## Ftsj1 – Putative tRNA (cytidine(32)/guanosine(34)-2'-O)-methyltransferase in Rattus norvegicus [A0A8I6A982]

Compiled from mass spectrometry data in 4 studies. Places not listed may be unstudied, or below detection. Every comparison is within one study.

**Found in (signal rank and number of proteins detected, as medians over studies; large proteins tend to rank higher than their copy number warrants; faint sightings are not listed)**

- heart primordium | no. 3700 of 7200 (1 study)
- primitive heart tube | no. 3700 of 7100 (1 study)
- INS-1E cells | no. 4900 of 10000 (1 study)

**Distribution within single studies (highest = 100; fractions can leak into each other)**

- fractions of INS-1E cells: cytoplasm 100, whole 34, nucleus 4, membranes 3

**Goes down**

- 7-day myotubes vs undifferentiated myoblasts, in membrane-enriched fraction of rat L6 myoblast cell line differentiated into myotubes: 1.4× (n=3)

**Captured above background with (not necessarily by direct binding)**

- AKAP2 immunoprecipitation vs control IgG, in anti-AKAP2 immunoprecipitations from primary rat cardiac fibroblasts: quantified only in AKAP2 IP (n=3)

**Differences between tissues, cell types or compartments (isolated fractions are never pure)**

- cytoplasm vs total lysate, in Rattus norvegicus INS-1E cells: 2.1× higher (n=3)
- membrane fraction vs total lysate, in Rattus norvegicus INS-1E cells: 15× lower (n=3)
- nucleus vs total lysate, in Rattus norvegicus INS-1E cells: 8.3× lower (n=3)